## Equus caballus PRKAR1A (cAMP-dependent protein kinase type I-alpha regulatory subunit)

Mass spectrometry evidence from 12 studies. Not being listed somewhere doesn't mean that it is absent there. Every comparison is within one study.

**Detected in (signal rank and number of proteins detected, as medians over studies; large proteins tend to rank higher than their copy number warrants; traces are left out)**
sperm	#52 of 190 (2 studies, 35 to 69)
seminal plasma	#140 of 550 (1 study)
right ventricle	#400 of 4600 (1 study)
right atrium	#430 of 3900 (2 studies, 370 to 500)
left ventricle	#430 of 3600 (2 studies, 360 to 500)
left atrium	#450 of 3100 (3 studies, 360 to 460)
myofibroblasts	#690 of 3200 (1 study)
common digital extensor tendon	#800 of 3800 (1 study)
synovial fluid	#360 of 670 (1 study)
superficial digital flexor tendon	#1000 of 4600 (1 study)
deep digital flexor tendon	#980 of 3900 (1 study)
endometrium	#760 of 2000 (1 study)
dental pulp	#550 of 880 (1 study)
articular cartilage	#1500 of 3000 (1 study)